**Putative ml domain protein (A0A0K8RNX9), Ixodes ricinus**

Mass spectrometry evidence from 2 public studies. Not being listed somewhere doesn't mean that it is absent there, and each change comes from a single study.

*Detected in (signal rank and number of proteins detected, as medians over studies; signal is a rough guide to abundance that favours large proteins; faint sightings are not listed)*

midgut; #460 of 820 (1 study)

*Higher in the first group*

midgut of Ixodes ricinus nymphs; two days of feeding vs unfed: 13× (n=3)
midgut of Ixodes ricinus nymphs; fully fed vs unfed: 5.3× (n=3)
midgut of adult female Ixodes ricinus ticks; 1 day of feeding vs unfed: quantified only in 1 day fed (n=3)
midgut of adult female Ixodes ricinus ticks; 3 days of feeding vs unfed: quantified only in 3 days fed (n=3)
midgut of adult female Ixodes ricinus ticks; 5 days of feeding vs unfed: quantified only in 5 days fed (n=3)
midgut of adult female Ixodes ricinus ticks; 4 days after detachment vs unfed: quantified only in 4 days after detach (n=3)
midgut of adult female Ixodes ricinus ticks; 6 days after detachment vs unfed: quantified only in 6 days after detach (n=3)